== EDIL3 EGF like repeats and discoidin domains 3 in Equus caballus [F6VKK6] ==

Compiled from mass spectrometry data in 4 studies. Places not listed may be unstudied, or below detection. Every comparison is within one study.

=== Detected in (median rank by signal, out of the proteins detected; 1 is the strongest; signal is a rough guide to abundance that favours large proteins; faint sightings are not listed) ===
seminal plasma; #38 of 550 (1 study)
articular cartilage; #310 of 3000 (1 study)
myofibroblasts; #370 of 3200 (1 study)
deep digital flexor tendon; #1200 of 3900 (1 study)
superficial digital flexor tendon; #1400 of 4600 (1 study)

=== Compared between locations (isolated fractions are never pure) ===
deep digital flexor tendon vs common digital extensor tendon, in Equus caballus: 3.7-fold higher (n=19)
superficial digital flexor tendon vs common digital extensor tendon, in Equus caballus: 3.2-fold higher (n=19)